**Sus scrofa COMMD5 COMM domain-containing protein 5**

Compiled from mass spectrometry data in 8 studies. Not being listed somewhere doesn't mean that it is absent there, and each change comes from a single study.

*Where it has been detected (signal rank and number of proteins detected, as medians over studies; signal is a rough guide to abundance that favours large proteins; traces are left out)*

kidney — #1600 of 3300 (1 study)
lung — #2000 of 4600 (1 study)
pancreatic ductal organoids — #3400 of 8300 (1 study)
pancreas — #3300 of 6900 (1 study)
liver — #3400 of 5600 (1 study)
cerebral cortex — #3000 of 4600 (1 study)
lung — #3600 of 6100 (1 study)
caudate nucleus — #3600 of 5100 (1 study)
pituitary gland — #4100 of 6400 (1 study)